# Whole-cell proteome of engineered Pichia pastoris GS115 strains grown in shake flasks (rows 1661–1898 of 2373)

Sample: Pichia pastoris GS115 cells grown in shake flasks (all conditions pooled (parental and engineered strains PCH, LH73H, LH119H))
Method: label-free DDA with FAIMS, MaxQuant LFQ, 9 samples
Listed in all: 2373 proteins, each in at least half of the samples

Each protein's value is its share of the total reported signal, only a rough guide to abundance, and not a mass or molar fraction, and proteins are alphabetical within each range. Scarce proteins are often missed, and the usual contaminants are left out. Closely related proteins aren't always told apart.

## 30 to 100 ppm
BNA4 Kynurenine 3-monooxygenase
EFM4 Protein-lysine N-methyltransferase EFM4
LSM4 U6 snRNA-associated Sm-like protein LSm4
MED20 Mediator of RNA polymerase II transcription subunit 20
PAS_c034_0028 Serine/threonine protein kinase
PAS_c034_0030 Nuclear protein localization protein 4
PAS_c121_0004 Uncharacterized protein
PAS_c121_0008 Uncharacterized protein
PAS_c121_0009 A_deaminase domain-containing protein
PAS_c121_0015 Uncharacterized protein
PAS_chr1-1_0015 Endoribonuclease YSH1
PAS_chr1-1_0016 Transcription factor
PAS_chr1-1_0030 General amino acid permease
PAS_chr1-1_0033 Uncharacterized protein
PAS_chr1-1_0071 Endonuclease/exonuclease/phosphatase domain-containing protein
PAS_chr1-1_0078 Regulatory subunit of type 1 protein phosphatase Glc7p
PAS_chr1-1_0087 Chromatin-remodeling ATPase INO80
PAS_chr1-1_0112 Karyopherin beta, responsible for the import of the Toa1p-Toa2p complex into the nucleus
PAS_chr1-1_0120 Lipid-binding protein, localized to the bud via specific mRNA transport
PAS_chr1-1_0132 Purine nucleoside phosphorylase
PAS_chr1-1_0150 Protein of the Sec1p/Munc-18 family, essential for vacuolar protein sorting
PAS_chr1-1_0186 Putative GTPase involved in 60S ribosomal subunit biogenesis
PAS_chr1-1_0206 Subunit of the COMPASS (Set1C) complex, which methylates histone H3 on lys 4
PAS_chr1-1_0286 Dolichyl-phosphate-mannose--protein mannosyltransferase
PAS_chr1-1_0291 Protein required for ribosomal large subunit maturation, functionally redundant with Ssf1p
PAS_chr1-1_0301 Ditrans,polycis-polyprenyl diphosphate synthase ((2E,6E)-farnesyldiphosphate specific)
PAS_chr1-1_0304 R3H domain-containing protein
PAS_chr1-1_0331 KRR1 small subunit processome component
PAS_chr1-1_0346 Glc7-interacting protein whose overexpression relocalizes Glc7p from the nucleus
PAS_chr1-1_0349 Essential protein involved in rRNA processing and ribosome biogenesis
PAS_chr1-1_0402 Uncharacterized protein
PAS_chr1-1_0418 Acetate transporter required for normal sporulation
PAS_chr1-1_0419 Acyl-coenzymeA:ethanol O-acyltransferase
PAS_chr1-1_0427 Phosphoglycerate mutase
PAS_chr1-1_0428 P-type ATPase sodium pump, involved in Na+ and Li+ efflux to allow salt tolerance
PAS_chr1-1_0435 Ubiquitin carboxyl-terminal hydrolase
PAS_chr1-1_0436 Ribose-phosphate diphosphokinase
PAS_chr1-1_0466 Mmc1 C-terminal domain-containing protein
PAS_chr1-3_0029 N-(5-phosphoribosyl)anthranilate isomerase
PAS_chr1-3_0081 Glycerol-3-phosphate/dihydroxyacetone phosphate dual substrate-specific sn-1 acyltransferase
PAS_chr1-3_0090 Subunit of the N-terminal acetyltransferase NatA (Nat1p, Ard1p, Nat5p)
PAS_chr1-3_0106 Protein kinase
PAS_chr1-3_0118 Mitochondrial ribosomal protein of the large subunit
PAS_chr1-3_0130 Pyrimidine nucleotidase
PAS_chr1-3_0135 Protein that forms a complex with the Sit4p protein phosphatase
PAS_chr1-3_0165 Uncharacterized protein
PAS_chr1-3_0173 ApbA_C domain-containing protein
PAS_chr1-3_0180 Protein EFR3
PAS_chr1-3_0184 Protein involved in proteolytic activation of Rim101p in response to alkaline pH
PAS_chr1-3_0209 Target membrane receptor (t-SNARE)
PAS_chr1-3_0238 CDP-diacylglycerol--glycerol-3-phosphate 3-phosphatidyltransferase
PAS_chr1-3_0240 Flavin adenine dinucleotide (FAD) synthetase
PAS_chr1-3_0272 Putative ATP-dependent RNA helicase, nucleolar protein
PAS_chr1-4_0015 Ribosome assembly protein 1
PAS_chr1-4_0017 Endopolyphosphatase
PAS_chr1-4_0022 DNA-directed RNA polymerase
PAS_chr1-4_0023 One of four subunits of the endosomal sorting complex required for transport III (ESCRT-III)
PAS_chr1-4_0087 OBG-type G domain-containing protein
PAS_chr1-4_0089 Uncharacterized protein
PAS_chr1-4_0148 Mitochondrial ribosomal protein of the large subunit
PAS_chr1-4_0152 Subunit of the CCR4-NOT complex, which is a global transcriptional regulator with roles in transcrip
PAS_chr1-4_0159 Protein that interacts with exonuclease Rat1p and Rai1p
PAS_chr1-4_0182 Transcription initiation factor TFIID subunit 10
PAS_chr1-4_0211 60S ribosome subunit biogenesis protein NIP7
PAS_chr1-4_0229 Uncharacterized protein
PAS_chr1-4_0334 Essential 100kDa subunit of the exocyst complex
PAS_chr1-4_0340 ADP-ribosylation factor (ARF) GTPase activating protein (GAP) effector
PAS_chr1-4_0342 Essential protein with similarity to phosducins, which are G-protein regulators
PAS_chr1-4_0348 TPR_REGION domain-containing protein
PAS_chr1-4_0406 Ubiquinone biosynthesis protein
PAS_chr1-4_0417 GDP-Man:Man(3)GlcNAc(2)-PP-Dol alpha-1,2-mannosyltransferase
PAS_chr1-4_0423 Mitochondrial pyrimidine nucleotide transporter
PAS_chr1-4_0427 Uncharacterized protein
PAS_chr1-4_0442 WD_REPEATS_REGION domain-containing protein
PAS_chr1-4_0468 Putative mitochondrial metallopeptidase
PAS_chr1-4_0478 Regulatory, non-ATPase subunit of the 26S proteasome
PAS_chr1-4_0506 Protein required for processing of 20S pre-rRNA in the cytoplasm
PAS_chr1-4_0537 NGG1p interacting factor 3
PAS_chr1-4_0558 Phenylalanyl-tRNA synthetase
PAS_chr1-4_0573 RING-type E3 ubiquitin transferase
PAS_chr1-4_0585 Ubiquitin carboxyl-terminal hydrolase
PAS_chr1-4_0624 Cyclin-D1-binding protein 1-like N-terminal domain-containing protein
PAS_chr1-4_0629 Subunit of the Ssh1 translocon complex
PAS_chr1-4_0654 Mitochondrial inner membrane i-AAA protease complex subunit
PAS_chr1-4_0668 GTP cyclohydrolase II
PAS_chr2-1_0026 Trimeric heat shock transcription factor, activates multiple genes in response to stresses that incl
PAS_chr2-1_0030 Putative ATP-dependent RNA helicase of the DEAD-box family involved in ribosomal biogenesis
PAS_chr2-1_0040 Protein with similarity to ATP-binding cassette (ABC) transporter family members
PAS_chr2-1_0069 Subunit of heteropentameric Replication factor C (RF-C), which is a DNA binding protein and ATPase t
PAS_chr2-1_0080 Peripheral protein of the cytosolic face of the mitochondrial outer membrane, required for mitochond
PAS_chr2-1_0107 4-aminobutyrate aminotransferase
PAS_chr2-1_0119 Ubiquitin-activating enzyme E1-like
PAS_chr2-1_0152 NEDD8-activating enzyme E1 catalytic subunit
PAS_chr2-1_0162 Histidine kinase
PAS_chr2-1_0171 ANK_REP_REGION domain-containing protein
PAS_chr2-1_0176 ATP (CTP):tRNA-specific tRNA nucleotidyltransferase
PAS_chr2-1_0193 Component of the RSC chromatin remodeling complex
PAS_chr2-1_0194 Subunit of the heterohexameric cochaperone prefoldin complex which binds specifically to cytosolic c
PAS_chr2-1_0197 D-arabinono-1,4-lactone oxidase
PAS_chr2-1_0214 Mitochondrial protein required for assembly of ubiquinol cytochrome-c reductase complex (cytochrome)
PAS_chr2-1_0242 AB hydrolase-1 domain-containing protein
PAS_chr2-1_0276 Uncharacterized protein
PAS_chr2-1_0277 TFIIA large subunit
PAS_chr2-1_0285 Mitochondrial integral membrane protein involved in mitochondrial fusion and maintenanceof the mitoc
PAS_chr2-1_0297 Exocyst complex component SEC15
PAS_chr2-1_0327 ER membrane protein complex subunit 1
PAS_chr2-1_0351 High affinity methionine permease
PAS_chr2-1_0369 Ubiquitin-protein ligase, member of the cullin family with similarity to Cdc53p and human CUL3
PAS_chr2-1_0410 Essential protein involved in 60S ribosome maturation
PAS_chr2-1_0444 BRCT domain-containing protein
PAS_chr2-1_0446 Protein HRI1
PAS_chr2-1_0459 Subunit of TORC1, a rapamycin-sensitive complex involved in growth control
PAS_chr2-1_0548 Protein containing SH3-domains, involved in establishing cell polarity and morphogenesis
PAS_chr2-1_0559 Protein required, with binding partner Psr1p, for full activation of the general stress response
PAS_chr2-1_0577 Diphthine methyl ester synthase
PAS_chr2-1_0595 Calcineurin B
PAS_chr2-1_0598 CinA domain-containing protein
PAS_chr2-1_0680 Utp12 domain-containing protein
PAS_chr2-1_0689 Protein kinase domain-containing protein
PAS_chr2-1_0694 Pre-rRNA-processing protein RIX1
PAS_chr2-1_0706 LicD/FKTN/FKRP nucleotidyltransferase domain-containing protein
PAS_chr2-1_0709 Putative RNA helicase
PAS_chr2-1_0713 SYO1-like TPR repeats domain-containing protein
PAS_chr2-1_0745 F-box domain-containing protein
PAS_chr2-1_0773 Transmembrane 9 superfamily member
PAS_chr2-1_0796 Protein localized to COPII-coated vesicles, forms a complex with Erv41p
PAS_chr2-1_0868 DNA polymerase V
PAS_chr2-1_0886 Mediator of RNA polymerase II transcription subunit 1
PAS_chr2-2_0017 Apyrase with wide substrate specificity
PAS_chr2-2_0019 Peroxisomal 2,4-dienoyl-CoA reductase, auxiliary enzyme of fatty acid beta-oxidation
PAS_chr2-2_0032 Vacuolar import and degradation protein 27
PAS_chr2-2_0045 U3 small nucleolar RNA-associated protein 10
PAS_chr2-2_0089 Member of the PUF protein family
PAS_chr2-2_0122 Putative transferase CAF17, mitochondrial
PAS_chr2-2_0130 Essential protein involved in maturation of 18S rRNA
PAS_chr2-2_0197 Tyrosine phosphatase that plays a role in actin filament organization and endocytosis
PAS_chr2-2_0203 Ubiquitin carboxyl-terminal hydrolase
PAS_chr2-2_0268 Uncharacterized protein
PAS_chr2-2_0275 Delta subunit of the translation initiation factor eIF2B
PAS_chr2-2_0284 Transcriptional regulator involved in glucose repression of Gal4p-regulated genes
PAS_chr2-2_0302 6-hydroxymethyl-7,8-dihydropterin pyrophosphokinase
PAS_chr2-2_0425 Nuclear protein that acts as a heterodimer with Uba2p to activate Smt3p (SUMO)
PAS_chr2-2_0437 4-alpha-glucanotransferase
PAS_chr2-2_0456 COX assembly mitochondrial protein
PAS_chr2-2_0483 zinc_ribbon_15 domain-containing protein
PAS_chr2-2_0485 Uncharacterized protein
PAS_chr3_0044 HECT-type E3 ubiquitin transferase
PAS_chr3_0052 Thiamine pyrophosphokinase
PAS_chr3_0078 MEMO1 family protein
PAS_chr3_0116 Protein of the mitochondrial inner membrane that functions as an ATP-dependent chaperone, required f
PAS_chr3_0132 UBA domain-containing protein
PAS_chr3_0135 Basic leucine zipper (BZIP) transcription factor of the ATF/CREB family, activates transcription of
PAS_chr3_0148 Glucose-repressible protein kinase involved in signal transduction during cell proliferation in resp
PAS_chr3_0178 Transcription initiation factor IIE subunit alpha
PAS_chr3_0239 TFIIH complex subunit
PAS_chr3_0249 CUE domain-containing protein
PAS_chr3_0259 C2H2-type domain-containing protein
PAS_chr3_0294 Gamma-glutamyl kinase
PAS_chr3_0307 Mitochondrial import inner membrane translocase subunit TIM21
PAS_chr3_0360 Protein-serine/threonine kinase
PAS_chr3_0366 Fe2OG dioxygenase domain-containing protein
PAS_chr3_0404 GAF domain-containing protein
PAS_chr3_0431 Subunit of the Nsp1p-Nup57p-Nup49p-Nic96p subcomplex of the nuclear pore complex (NPC)
PAS_chr3_0573 Component of the small (Ribosomal) subunit (SSU) processosome required for pre-18S rRNa processing
PAS_chr3_0651 RNA polymerase I subunit A49
PAS_chr3_0682 Cytoplasmic protein required for replication of Brome mosaic virus in S. cerevisiae
PAS_chr3_0684 Nucleolar complex-associated protein 3
PAS_chr3_0713 Subunit of the SAGA transcriptional regulatory complex, involved in proper assembly of the complex
PAS_chr3_0738 Nucleolar DEAD-box protein required for ribosome assembly and function
PAS_chr3_0764 Geranylgeranyl transferase type-2 subunit beta
PAS_chr3_0768 Protein involved in the regulation of cell wall synthesis
PAS_chr3_0769 Putative mitochondrial transport protein
PAS_chr3_0782 Nucleolar protein, component of the small subunit (SSU) processome
PAS_chr3_0783 Glyoxalase II
PAS_chr3_0812 Uncharacterized protein
PAS_chr3_0845 Tafazzin family protein
PAS_chr3_0897 FAR1 domain-containing protein
PAS_chr3_0959 Mitochondrial ribosomal protein of the large subunit
PAS_chr3_0969 Ribonuclease Z
PAS_chr3_0983 Actin-associated protein, subunit of a complex (Rvs161p-Rvs167p)
PAS_chr3_0993 Subunit of the Nup84p subcomplex of the nuclear pore complex (NPC)
PAS_chr3_0996 Thymidylate synthase
PAS_chr3_1031 Negative regulatory subunit of the protein phosphatase 1 Ppz1p
PAS_chr3_1042 Catalytic component of the exosome, involved in RNA processing and degradation
PAS_chr3_1044 Positive regulator of the Gcn2p kinase activity, forms a complex with Gcn1p
PAS_chr3_1112 DNA ligase
PAS_chr3_1178 ER membrane protein complex subunit 10
PAS_chr3_1195 Letm1 RBD domain-containing protein
PAS_chr3_1202 Conserved oligomeric Golgi complex subunit 5
PAS_chr3_1233 NUP214 domain-containing protein
PAS_chr3_1247 WD_REPEATS_REGION domain-containing protein
PAS_chr4_0040 EF-hand domain-containing protein
PAS_chr4_0054 Uncharacterized protein
PAS_chr4_0118 MMS19 nucleotide excision repair protein
PAS_chr4_0194 Catalytic subunit of the Dcp1p-Dcp2p decapping enzyme complex
PAS_chr4_0213 D-ribose-5-phosphate ketol-isomerase
PAS_chr4_0215 SH3 domain protein implicated in the regulation of actin polymerization
PAS_chr4_0221 Stress response protein NST1
PAS_chr4_0223 DNA replication licensing factor MCM2
PAS_chr4_0235 Uncharacterized protein
PAS_chr4_0240 Ferric reductase, reduces siderophore-bound iron prior to uptake by transporters
PAS_chr4_0241 Putative ATPase of the AAA family
PAS_chr4_0344 RNA polymerase II third largest subunit B44, part of central core
PAS_chr4_0371 Uncharacterized protein
PAS_chr4_0379 B box-type domain-containing protein
PAS_chr4_0380 Uncharacterized protein
PAS_chr4_0386 Gamma subunit of the translation initiation factor eIF2B
PAS_chr4_0394 Poly(A)RNA binding protein involved in nuclear mRNA export
PAS_chr4_0401 Arginyltransferase
PAS_chr4_0419 Putative ATPase of the AAA family
PAS_chr4_0424 PITH domain-containing protein
PAS_chr4_0484 Member of the Sec24p family
PAS_chr4_0508 Protein required for beta-1,6 glucan biosynthesis
PAS_chr4_0529 Uncharacterized protein
PAS_chr4_0531 F-box protein
PAS_chr4_0532 Permease of basic amino acids in the vacuolar membrane
PAS_chr4_0535 Complex 1 LYR protein domain-containing protein
PAS_chr4_0542 Member of the ChAPs family of proteins (Chs5p-Arf1p-binding proteins: Bch1p, Bch2p, Bud7p, Chs6p)
PAS_chr4_0549 SHNi-TPR domain-containing protein
PAS_chr4_0554 Rhodanese domain-containing protein
PAS_chr4_0579 1,4-alpha-D-glucan glucohydrolase
PAS_chr4_0584 Aspartic protease, attached to the plasma membrane via a glycosylphosphatidylinositol (GPI) anchor
PAS_chr4_0688 Mitochondrial succinate-fumarate transporter
PAS_chr4_0761 Major component of the proteasome
PAS_chr4_0777 Dolichyl-phosphate-mannose--protein mannosyltransferase
PAS_chr4_0780 Enoyl reductase that catalyzes the last step in each cycle of very long chain fatty acid elongation
PAS_chr4_0827 Uncharacterized protein
PAS_chr4_0829 4HBT domain-containing protein
PAS_chr4_0935 Uncharacterized protein
PAS_FragB_0013 Leucine-rich repeat-containing protein
PAS_FragB_0049 Vacuolar protein sorting-associated protein 27
PAS_FragD_0015 rRNA adenine N(6)-methyltransferase
PAS_FragD_0018 Catalytic subunit of the SWI/SNF chromatin remodeling complex involved in transcriptional regulation
RBK1 Ribokinase
RGI1 Respiratory growth induced protein 1
VPS10 Vacuolar protein sorting/targeting protein 10

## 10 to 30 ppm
PAS_chr3_0693 Phosphoglycerate mutase
PAS_FragB_0076 Uncharacterized protein